**CHLRE_01g055408v5 (acetate--CoA ligase) in Chlamydomonas reinhardtii**

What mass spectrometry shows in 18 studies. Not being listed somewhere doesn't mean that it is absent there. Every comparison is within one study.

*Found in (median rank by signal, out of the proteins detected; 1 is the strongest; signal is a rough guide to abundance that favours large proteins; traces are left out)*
• cultured cells; #340 of 2800 (14 studies, middle half 180 to 480)

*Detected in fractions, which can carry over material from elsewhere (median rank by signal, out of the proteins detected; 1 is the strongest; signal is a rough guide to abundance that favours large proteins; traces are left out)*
• cultured cells, thylakoids; #500 of 2200 (1 study)
• cultured cells, membranes; #450 of 1800 (1 study)

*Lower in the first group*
• high light for 24 h vs normal light, in Chlamydomonas reinhardtii cells grown photoautotrophically in TP medium (strains CC-124, CC-125 and CC-4375 IFT46::YFP): 4.1x (n=12)
• very low CO2 (24 h) vs high CO2, in wild type, in Chlamydomonas reinhardtii CC-4349 cells grown photoautotrophically: 2.6x (n=6)

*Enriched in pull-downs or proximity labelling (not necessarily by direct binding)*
• HA-tagged uS3 pull-down (chloramphenicol) vs wild-type untagged control pull-down, in anti-HA pull-downs from Chlamydomonas reinhardtii cells: 25x (n=3)
• uL5c-HA pull-down vs untagged control, both after 15 min at 40 °C, in anti-HA pull-downs of plastid ribosomes (uL5c-HA) from Chlamydomonas reinhardtii CC-1690 cells vs anti-HA pull-downs from Chlamydomonas reinhardtii CC-1690 cells without HA-tagged protein: 9.4x (n=3)
• uL5c-HA pull-down vs untagged control, both after 180 min at 40 °C, in anti-HA pull-downs of plastid ribosomes (uL5c-HA) from Chlamydomonas reinhardtii CC-1690 cells vs anti-HA pull-downs from Chlamydomonas reinhardtii CC-1690 cells without HA-tagged protein: 51x (n=3)